## Solanum lycopersicum LOC101264707, dihydroxy-acid dehydratase

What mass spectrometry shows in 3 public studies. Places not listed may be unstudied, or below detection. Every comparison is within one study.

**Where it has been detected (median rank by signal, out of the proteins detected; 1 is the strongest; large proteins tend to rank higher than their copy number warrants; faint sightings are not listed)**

* stamen: #800 of 2100 (1 study)
* leaf: #880 of 2100 (1 study)

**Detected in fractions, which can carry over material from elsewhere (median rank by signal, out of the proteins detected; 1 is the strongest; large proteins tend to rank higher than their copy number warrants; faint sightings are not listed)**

* phloem exudate: #410 of 1900 (1 study)